Pseudomonas putida Cysteine ABC transporter, periplasmic cysteine-binding protein, putative (PP_0227) [Q88RA6]

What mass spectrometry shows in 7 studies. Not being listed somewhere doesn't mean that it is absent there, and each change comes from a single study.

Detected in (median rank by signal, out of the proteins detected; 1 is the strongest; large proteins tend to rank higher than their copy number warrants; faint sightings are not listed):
- cultured cells | no. 330 of 1800 (7 studies, 200 to 580)

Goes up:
- engineered Pseudomonas putida KT2440 strain 2162 cells | gacA deletion vs parent strain | 1.8x (n=4)
- Pseudomonas putida KT2440 isoprenol-producing CRISPRi strains | CRISPRi of PP_0812, PP_0815 vs control strain | 1.7x (n=3)

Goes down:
- Pseudomonas putida KT2440 wild-type strain cultures | glucose with acetate vs glucose alone | 2.5x (n=3)
- Pseudomonas putida KT2440 engineered strain 2595 | 48 h vs 8 h in deepwell plates | 3x (n=3)
- genome-reduced Pseudomonas putida KT2440 SEM1.4 cells grown on acetate minimal medium | acetate-evolved clone vs parental strain, both grown in 100 mM acetate | 21x (n=4)
- genome-reduced Pseudomonas putida KT2440 SEM1.4 cells grown on acetate minimal medium | gacA E197K and fabB L77P double mutant vs parental strain, both grown in 100 mM acetate | 3.6x (n=4)